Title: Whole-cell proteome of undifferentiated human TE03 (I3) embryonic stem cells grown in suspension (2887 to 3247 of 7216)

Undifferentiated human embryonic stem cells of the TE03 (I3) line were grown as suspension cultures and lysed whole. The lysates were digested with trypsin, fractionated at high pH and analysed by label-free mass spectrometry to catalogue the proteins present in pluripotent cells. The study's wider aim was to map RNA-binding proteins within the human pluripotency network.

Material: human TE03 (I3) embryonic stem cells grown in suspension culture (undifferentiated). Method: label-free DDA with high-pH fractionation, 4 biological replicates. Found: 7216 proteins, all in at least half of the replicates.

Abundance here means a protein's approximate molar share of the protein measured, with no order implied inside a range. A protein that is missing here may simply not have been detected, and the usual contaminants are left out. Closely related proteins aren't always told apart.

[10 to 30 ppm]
Symbol	Protein
AACS	Acetoacetyl-CoA synthetase
AATF	Protein AATF
ABCB7	Iron-sulfur clusters transporter ABCB7, mitochondrial
ABCD3	ATP-binding cassette sub-family D member 3
ABCF3	ATP-binding cassette sub-family F member 3
ACOX1	Peroxisomal acyl-coenzyme A oxidase 1
ACSF2	Medium-chain acyl-CoA ligase ACSF2, mitochondrial
ACTR1B	Beta-centractin
ADAM10	Disintegrin and metalloproteinase domain-containing protein 10
ADPGK	ADP-dependent glucokinase
ADPRS	ADP-ribosylhydrolase ARH3
AGPAT1	1-acyl-sn-glycerol-3-phosphate acyltransferase alpha
AHCTF1	Protein ELYS
ALDH1A1	Aldehyde dehydrogenase 1A1
ALDH5A1	Succinate-semialdehyde dehydrogenase, mitochondrial
ANKRD28	Serine/threonine-protein phosphatase 6 regulatory ankyrin repeat subunit A
ANXA4	Annexin A4
APP	Amyloid-beta precursor protein
ARFRP1	ADP-ribosylation factor-related protein 1
ARGLU1	Arginine and glutamate-rich protein 1
ARID2	AT-rich interactive domain-containing protein 2
ARID3A	AT-rich interactive domain-containing protein 3A
ARIH1	E3 ubiquitin-protein ligase ARIH1
ARLN	Sarcoplasmic/endoplasmic reticulum calcium ATPase regulator ARLN
ARMC6	Armadillo repeat-containing protein 6
ASAH1	Acid ceramidase
ASF1B	Histone chaperone ASF1B
ASPH	Aspartyl/asparaginyl beta-hydroxylase
ATE1	Arginyl-tRNA--protein transferase 1
ATL3	Atlastin-3
ATP2B4	Plasma membrane calcium-transporting ATPase 4
ATP2C1	Calcium-transporting ATPase type 2C member 1
ATXN3	Ataxin-3
BAG3	BAG family molecular chaperone regulator 3
BAG5	BAG family molecular chaperone regulator 5
BAK1	Bcl-2 homologous antagonist/killer
BCKDHA	2-oxoisovalerate dehydrogenase subunit alpha, mitochondrial
BET1	BET1 homolog
BET1L	BET1-like protein
BIRC5	Baculoviral IAP repeat-containing protein 5
BMS1	Ribosome biogenesis protein BMS1 homolog
BOLA3	BolA-like protein 3
BORCS7	BLOC-1-related complex subunit 7
BRD7	Bromodomain-containing protein 7
BUD23	18S rRNA (guanine-N(7))-methyltransferase
C18orf21	UPF0711 protein C18orf21
C1orf50	Uncharacterized protein C1orf50
CAAP1	Caspase activity and apoptosis inhibitor 1
CAMKV	CaM kinase-like vesicle-associated protein
CASK	Peripheral plasma membrane protein CASK
CD74	HLA class II histocompatibility antigen gamma chain
CDC20	Cell division cycle protein 20 homolog
CDC23	Cell division cycle protein 23 homolog
CDC26	Anaphase-promoting complex subunit CDC26
CDC27	Cell division cycle protein 27 homolog
CDCA3	Cell division cycle-associated protein 3
CDCA5	Sororin
CDCA7L	Cell division cycle-associated 7-like protein
CDKN2AIP	CDKN2A-interacting protein
CENPM	Centromere protein M
CEP43	Centrosomal protein 43
CETN2	Centrin-2
CHAF1A	Chromatin assembly factor 1 subunit A
CHAF1B	Chromatin assembly factor 1 subunit B
CIAO2A	Cytosolic iron-sulfur assembly component 2A
CLDN3	Claudin-3
CLPB	Mitochondrial disaggregase
CMTM6	CKLF-like MARVEL transmembrane domain-containing protein 6
CNOT10	CCR4-NOT transcription complex subunit 10
CNOT7	CCR4-NOT transcription complex subunit 7
COA1	Cytochrome c oxidase assembly factor 1 homolog
COQ5	2-methoxy-6-polyprenyl-1,4-benzoquinol methylase, mitochondrial
COQ9	Ubiquinone biosynthesis protein COQ9, mitochondrial
CPSF2	Cleavage and polyadenylation specificity factor subunit 2
CTNNBL1	Beta-catenin-like protein 1
CTSL	Procathepsin L
CTTNBP2NL	CTTNBP2 N-terminal-like protein
CUL5	Cullin-5
CUSTOS	Protein CUSTOS
CYBA	Cytochrome b-245 light chain
CYFIP1	Cytoplasmic FMR1-interacting protein 1
DAG1	Dystroglycan 1
DBR1	Lariat debranching enzyme
DCAF13	DDB1- and CUL4-associated factor 13
DCP1A	mRNA-decapping enzyme 1A
DCTN4	Dynactin subunit 4
DCTN6	Dynactin subunit 6
DDX10	Probable ATP-dependent RNA helicase DDX10
DDX41	Probable ATP-dependent RNA helicase DDX41
DESI2	Deubiquitinase DESI2
DHODH	Dihydroorotate dehydrogenase (quinone), mitochondrial
DHPS	Deoxyhypusine synthase
DHRS11	Dehydrogenase/reductase SDR family member 11
DLGAP4	Disks large-associated protein 4
DNAJB5	DnaJ homolog subfamily B member 5
DNAJC10	DnaJ homolog subfamily C member 10
DNAJC3	DnaJ homolog subfamily C member 3
DNASE2	Deoxyribonuclease-2-alpha
DOHH	Deoxyhypusine hydroxylase
DPH3	Diphthamide biosynthesis protein 3
DTWD2	tRNA-uridine aminocarboxypropyltransferase 2
DYNC1I2	Cytoplasmic dynein 1 intermediate chain 2
ECHDC3	Enoyl-CoA hydratase domain-containing protein 3, mitochondrial
EEF1AKMT2	EEF1A lysine methyltransferase 2
EEFSEC	Selenocysteine-specific elongation factor
ELP1	Elongator complex protein 1
EMC10	ER membrane protein complex subunit 10
EPB41	Protein 4.1
ERC1	ELKS/Rab6-interacting/CAST family member 1
ESF1	ESF1 homolog
FAR1	Fatty acyl-CoA reductase 1
FGD4	FYVE, RhoGEF and PH domain-containing protein 4
FKBP11	Peptidyl-prolyl cis-trans isomerase FKBP11
FN3K	Fructosamine-3-kinase
FNTB	Protein farnesyltransferase subunit beta
FTL	Ferritin light chain
GALE	UDP-glucose 4-epimerase
GALM	Galactose mutarotase
GCLM	Glutamate--cysteine ligase regulatory subunit
GGA1	ADP-ribosylation factor-binding protein GGA1
GINS1	DNA replication complex GINS protein PSF1
GMPPA	Mannose-1-phosphate guanylyltransferase regulatory subunit alpha
GNG7	Guanine nucleotide-binding protein G(I)/G(S)/G(O) subunit gamma-7
GOLGA5	Golgin subfamily A member 5
GOLPH3L	Golgi phosphoprotein 3-like
GPN1	GPN-loop GTPase 1
GPN3	GPN-loop GTPase 3
GPX7	Glutathione peroxidase 7
GRIPAP1	GRIP1-associated protein 1
GSDMD	Gasdermin-D
GSK3A	Glycogen synthase kinase-3 alpha
GSTM1	Glutathione S-transferase Mu 1
GTF2E1	General transcription factor IIE subunit 1
GTF3C1	General transcription factor 3C polypeptide 1
GTF3C2	General transcription factor 3C polypeptide 2
GTPBP10	GTP-binding protein 10
GULP1	PTB domain-containing engulfment adapter protein 1
GYS1	Glycogen [starch] synthase, muscle
H0YC42	Tumor protein D52
HDGFL2	Hepatoma-derived growth factor-related protein 2
HIP1	Huntingtin-interacting protein 1
HIVEP3	Transcription factor HIVEP3
HSDL1	Inactive hydroxysteroid dehydrogenase-like protein 1
HSF1	Heat shock factor protein 1
ID1	DNA-binding protein inhibitor ID-1
IDH3G	Isocitrate dehydrogenase [NAD] subunit gamma, mitochondrial
IKBKB	Inhibitor of nuclear factor kappa-B kinase subunit beta
INIP	SOSS complex subunit C
INTS13	Integrator complex subunit 13
IPMK	Inositol polyphosphate multikinase
ISCU	Iron-sulfur cluster assembly enzyme ISCU
ITGA6	Integrin alpha-6
IWS1	Protein IWS1 homolog
KAT7	Histone acetyltransferase KAT7
KCTD15	BTB/POZ domain-containing protein KCTD15
KDSR	3-ketodihydrosphingosine reductase
KIAA0319L	Dyslexia-associated protein KIAA0319-like protein
KIAA1143	Uncharacterized protein KIAA1143
KLHDC4	Kelch domain-containing protein 4
KRT7	Keratin, type II cytoskeletal 7
KYAT1	Kynurenine--oxoglutarate transaminase 1
LAGE3	EKC/KEOPS complex subunit LAGE3
LANCL2	LanC-like protein 2
LAS1L	Ribosomal biogenesis protein LAS1L
LBH	Protein LBH
LCLAT1	Lysocardiolipin acyltransferase 1
LEMD2	LEM domain-containing protein 2
LMAN2L	VIP36-like protein
LRRC75A	Leucine-rich repeat-containing protein 75A
LUZP1	Leucine zipper protein 1
LZIC	Protein LZIC
MACF1	Microtubule actin crosslinking factor 1
MAN2A1	Alpha-mannosidase 2
MAP7	Ensconsin
MARCHF5	E3 ubiquitin-protein ligase MARCHF5
MED18	Mediator of RNA polymerase II transcription subunit 18
METTL26	Methyltransferase-like 26
MEX3A	RNA-binding protein MEX3A
MFF	Mitochondrial fission factor
MFSD10	Major facilitator superfamily domain-containing protein 10
MID1	E3 ubiquitin-protein ligase Midline-1
MIF4GD	MIF4G domain-containing protein
MIS18A	Protein Mis18-alpha
MLLT11	Protein AF1q
MORF4L2	Mortality factor 4-like protein 2
MPHOSPH6	M-phase phosphoprotein 6
MRGBP	MRG/MORF4L-binding protein
MRPL33	Large ribosomal subunit protein bL33m
MRPL42	Large ribosomal subunit protein mL42
MRRF	Ribosome-recycling factor, mitochondrial
MTA3	Metastasis-associated protein MTA3
MTRES1	Mitochondrial transcription rescue factor 1
MVD	Diphosphomevalonate decarboxylase
NAA38	N-alpha-acetyltransferase 38, NatC auxiliary subunit
NARS2	Asparaginyl-tRNA synthetase
NATD1	Protein NATD1
NBDY	Negative regulator of P-body association
NCBP2AS2	Protein NCBP2AS2
NCOA5	Nuclear receptor coactivator 5
NDRG2	Protein NDRG2
NDUFAF7	Protein arginine methyltransferase NDUFAF7, mitochondrial
NDUFB5	NADH dehydrogenase [ubiquinone] 1 beta subcomplex subunit 5, mitochondrial
NEK9	Serine/threonine-protein kinase Nek9
NELFB	Negative elongation factor B
NELFE	Negative elongation factor E
NOL6	Nucleolar protein 6
NOL9	Polynucleotide 5'-hydroxyl-kinase NOL9
NPTN	Neuroplastin
NT5C2	Cytosolic purine 5'-nucleotidase
NUDT15	Nucleotide triphosphate diphosphatase NUDT15
NUDT4	Diphosphoinositol polyphosphate phosphohydrolase 2
NUP188	Nucleoporin NUP188
NUP42	Nucleoporin NUP42
NXN	Nucleoredoxin
ORC3	Origin recognition complex subunit 3
OSBPL8	Oxysterol-binding protein-related protein 8
PACSIN1	Protein kinase C and casein kinase substrate in neurons protein 1
PAK1IP1	p21-activated protein kinase-interacting protein 1
PAK4	Serine/threonine-protein kinase PAK 4
PALM2AKAP2	PALM2-AKAP2 fusion protein
PAPSS2	Bifunctional 3'-phosphoadenosine 5'-phosphosulfate synthase 2
PARVA	Alpha-parvin
PBRM1	Protein polybromo-1
PDCD4	Programmed cell death protein 4
PDLIM7	PDZ and LIM domain protein 7
PGGT1B	Geranylgeranyl transferase type-1 subunit beta
PHAX	Phosphorylated adapter RNA export protein
PHIP	PH-interacting protein
PI4K2A	Phosphatidylinositol 4-kinase type 2-alpha
PINX1	PIN2/TERF1-interacting telomerase inhibitor 1
PIP4P1	Type 1 phosphatidylinositol 4,5-bisphosphate 4-phosphatase
PKN2	Serine/threonine-protein kinase N2
PKP2	Plakophilin-2
PLPP2	Phospholipid phosphatase 2
PNKP	Bifunctional polynucleotide phosphatase/kinase
POFUT1	GDP-fucose protein O-fucosyltransferase 1
POGLUT2	Protein O-glucosyltransferase 2
POLA1	DNA polymerase alpha catalytic subunit
POLR1F	DNA-directed RNA polymerase I subunit RPA43
POLR3G	DNA-directed RNA polymerase III subunit RPC7
PPIL2	RING-type E3 ubiquitin-protein ligase PPIL2
PPIL3	Peptidyl-prolyl cis-trans isomerase-like 3
PPIL4	Peptidyl-prolyl cis-trans isomerase-like 4
PPM1A	Protein phosphatase 1A
PPOX	Protoporphyrinogen oxidase
PPP4C	Serine/threonine-protein phosphatase 4 catalytic subunit
PRIM2	DNA primase large subunit
PRODH	Proline dehydrogenase 1, mitochondrial
PRPSAP1	Phosphoribosyl pyrophosphate synthase-associated protein 1
PSME3IP1	PSME3-interacting protein
PTCD1	Pentatricopeptide repeat-containing protein 1, mitochondrial
PTGES2	Prostaglandin E synthase 2
PTGIS	Prostacyclin synthase
PTPMT1	Phosphatidylglycerophosphatase and protein-tyrosine phosphatase 1
PUM3	Pumilio homolog 3
PXDN	Peroxidasin homolog
PYCR3	Pyrroline-5-carboxylate reductase 3
QRSL1	Glutamyl-tRNA(Gln) amidotransferase subunit A, mitochondrial
RAB25	Ras-related protein Rab-25
RAB35	Ras-related protein Rab-35
RAB3D	Ras-related protein Rab-3D
RABL6	Rab-like protein 6
RAD51AP1	RAD51-associated protein 1
RAP1GDS1	Rap1 GTPase-GDP dissociation stimulator 1
RBBP5	Retinoblastoma-binding protein 5
RBM15	RNA-binding protein 15
RBM33	RNA-binding protein 33
RBM7	RNA-binding protein 7
REXO4	RNA exonuclease 4
RFC1	Replication factor C subunit 1
RMDN1	Regulator of microtubule dynamics protein 1
RNF138	E3 ubiquitin-protein ligase RNF138
RNF181	E3 ubiquitin-protein ligase RNF181
RNF214	RING finger protein 214
RNF7	RING-box protein 2
RP2	Protein XRP2
RPS6KB1	Ribosomal protein S6 kinase beta-1
RSF1	Remodeling and spacing factor 1
RTKN	Rhotekin
RTL8C/RTL8A/RTL8B	Retrotransposon Gag-like protein 8C
RTN3	Reticulon-3
RUFY1	RUN and FYVE domain-containing protein 1
SAFB2	Scaffold attachment factor B2
SC5D	Lathosterol oxidase
SCML2	Sex comb on midleg-like protein 2
SCRN2	Secernin-2
SDF2L1	Stromal cell-derived factor 2-like protein 1
SEH1L	Nucleoporin SEH1
SETD3	Actin-histidine N-methyltransferase
SINHCAF	SIN3-HDAC complex-associated factor
SKA2	Spindle and kinetochore-associated protein 2
SKIC3	Superkiller complex protein 3
SLC25A12	Electrogenic aspartate/glutamate antiporter SLC25A12, mitochondrial
SLC35B2	Adenosine 3'-phospho 5'-phosphosulfate transporter 1
SLC38A7	Sodium-coupled neutral amino acid transporter 7
SLC7A5	Large neutral amino acids transporter small subunit 1
SMARCA1	SWI/SNF-related matrix-associated actin-dependent regulator of chromatin subfamily A member 1
SMCHD1	Structural maintenance of chromosomes flexible hinge domain-containing protein 1
SNX25	Sorting nexin-25
SPRYD4	SPRY domain-containing protein 4
SQLE	Squalene monooxygenase
SSBP3	Single-stranded DNA-binding protein 3
STARD10	PCTP-like protein
STUB1	E3 ubiquitin-protein ligase CHIP
SUPT6H	Transcription elongation factor SPT6
SURF1	Surfeit locus protein 1
SURF2	Surfeit locus protein 2
SURF6	Surfeit locus protein 6
SV2A	Synaptic vesicle glycoprotein 2A
TAB1	TGF-beta-activated kinase 1 and MAP3K7-binding protein 1
TBC1D13	TBC1 domain family member 13
TBC1D5	TBC1 domain family member 5
TEAD4	Transcriptional enhancer factor TEF-3
TFB1M	Dimethyladenosine transferase 1, mitochondrial
TFB2M	Dimethyladenosine transferase 2, mitochondrial
TFCP2	Alpha-globin transcription factor CP2
THOC2	THO complex subunit 2
TIMM21	Mitochondrial import inner membrane translocase subunit Tim21
TIMP1	Metalloproteinase inhibitor 1
TMEM263	Transmembrane protein 263
TMEM30A	Cell cycle control protein 50A
TOR1AIP2	Torsin-1A-interacting protein 2
TP53RK	EKC/KEOPS complex subunit TP53RK
TPP1	Tripeptidyl-peptidase 1
TPRKB	EKC/KEOPS complex subunit TPRKB
TRAF2	TNF receptor-associated factor 2
TRIM26	Tripartite motif-containing protein 26
TRMT1	tRNA (guanine(26)-N(2))-dimethyltransferase
TRMT6	tRNA (adenine(58)-N(1))-methyltransferase non-catalytic subunit TRM6
TSC22D1	TSC22 domain family protein 1
TTC4	Tetratricopeptide repeat protein 4
TTC9C	Tetratricopeptide repeat protein 9C
UBA5	Ubiquitin-like modifier-activating enzyme 5
UBAP2	Ubiquitin-associated protein 2
UBE2F	NEDD8-conjugating enzyme UBE2F
UBE2J2	Ubiquitin-conjugating enzyme E2 J2
UBQLN4	Ubiquilin-4
UBR7	Putative E3 ubiquitin-protein ligase UBR7
UCK2	Uridine-cytidine kinase 2
UFSP2	Ufm1-specific protease 2
UPF3B	Regulator of nonsense transcripts 3B
UPP1	Uridine phosphorylase 1
UTP20	Small subunit processome component 20 homolog
UTP4	U3 small nucleolar RNA-associated protein 4 homolog
UTP6	U3 small nucleolar RNA-associated protein 6 homolog
VGF	Neurosecretory protein VGF
VIM	Vimentin
VPS33B	Vacuolar protein sorting-associated protein 33B
VPS45	Vacuolar protein sorting-associated protein 45
WAC	WW domain-containing adapter protein with coiled-coil
WASH3P/WASH2P/WASH6P/…	Putative WAS protein family homolog 3
WBP4	WW domain-binding protein 4
WDR33	pre-mRNA 3' end processing protein WDR33
WDR45B	WD repeat domain phosphoinositide-interacting protein 3
YRDC	Threonylcarbamoyl-AMP synthase
YTHDF1	YTH domain-containing family protein 1
YY1	Transcriptional repressor protein YY1
ZC3H4	Zinc finger CCCH domain-containing protein 4
ZIC2	Zinc finger protein ZIC 2
ZNF512	Zinc finger protein 512
ZNF532	Zinc finger protein 532